Pxmp4 – Peroxisomal membrane protein 4 in Rattus norvegicus [P59382]

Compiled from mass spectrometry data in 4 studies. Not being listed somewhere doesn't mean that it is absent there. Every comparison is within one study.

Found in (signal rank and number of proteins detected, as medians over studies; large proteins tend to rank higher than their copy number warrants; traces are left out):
- kidney tubules	rank 2200 of 5900 (1 study)
- glomerulus	rank 2600 of 6200 (1 study)
- INS-1E cells	rank 5100 of 10000 (1 study)

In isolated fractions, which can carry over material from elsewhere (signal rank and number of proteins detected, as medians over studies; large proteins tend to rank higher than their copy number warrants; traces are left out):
- INS-1E cells, membranes	rank 2400 of 9300 (1 study)

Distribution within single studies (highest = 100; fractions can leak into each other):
- fractions of INS-1E cells: membranes 100, whole 31, nucleus 21

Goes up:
- 25 Gy irradiation vs non-irradiated control, 3 days after, in heart tissue of adult male Lewis rats: 1.4-fold (n=3)
- pregnancy (day 18 of gestation) vs non-pregnant, in liver of adult female Wistar rats: 1.6-fold (n=7)

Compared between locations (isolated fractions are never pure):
- membrane fraction vs total lysate, in Rattus norvegicus INS-1E cells: 2.6-fold higher (n=3)
- nucleus vs total lysate, in Rattus norvegicus INS-1E cells: 1.6-fold lower (n=3)